rpsS – Small ribosomal subunit protein uS19, Proteus mirabilis

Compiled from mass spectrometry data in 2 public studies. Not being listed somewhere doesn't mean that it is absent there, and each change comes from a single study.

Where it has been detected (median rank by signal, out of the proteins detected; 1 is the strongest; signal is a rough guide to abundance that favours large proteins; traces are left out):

* cultured cells — no. 120 of 1700 (1 study)
* biofilm (Proteus mirabilis with Enterococcus faecalis) — no. 1400 of 5000 (1 study)
* biofilm (Proteus mirabilis with Escherichia coli with Enterococcus faecalis) — no. 1800 of 5700 (1 study)
* biofilm (Proteus mirabilis with Escherichia coli) — no. 2100 of 5300 (1 study)